== Homo sapiens Nucleoporin-like protein 2 (NUPL2) [C9JYA1] ==

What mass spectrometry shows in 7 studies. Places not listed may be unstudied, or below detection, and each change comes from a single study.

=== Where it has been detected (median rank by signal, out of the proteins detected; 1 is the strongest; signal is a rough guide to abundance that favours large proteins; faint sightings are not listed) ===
  K562 cells [rank 4100 of 8100 (1 study)]
  NALM-6 cells [rank 4200 of 8100 (1 study)]
  SUM159PT cells [rank 4300 of 7200 (1 study)]
  T24 cells [rank 3900 of 5700 (1 study)]
  BT-20 cells [rank 4600 of 8100 (1 study)]
  GSC456 glioblastoma stem cells [rank 4500 of 7000 (1 study)]
  LM2 cells [rank 5100 of 7400 (1 study)]

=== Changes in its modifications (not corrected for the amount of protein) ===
  S372 phosphorylation (C9JYA1): human HCT116 cells; Salmonella infection for 2 h vs 30 min: 1.6x lower (n=3)